# RPSA (Small ribosomal subunit protein uS2) in Macaca fascicularis [I7G7S3]

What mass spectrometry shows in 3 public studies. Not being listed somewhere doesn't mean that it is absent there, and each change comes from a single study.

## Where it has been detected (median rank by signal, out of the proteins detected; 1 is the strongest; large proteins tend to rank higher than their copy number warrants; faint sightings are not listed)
liver [rank 340 of 4300 (1 study)]
spinal cord [rank 880 of 5200 (1 study)]
cerebral cortex [rank 1400 of 5300 (1 study)]

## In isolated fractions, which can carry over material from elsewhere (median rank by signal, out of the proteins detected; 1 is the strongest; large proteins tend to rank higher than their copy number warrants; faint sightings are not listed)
cerebral cortex, synaptosomes [rank 920 of 7900 (1 study)]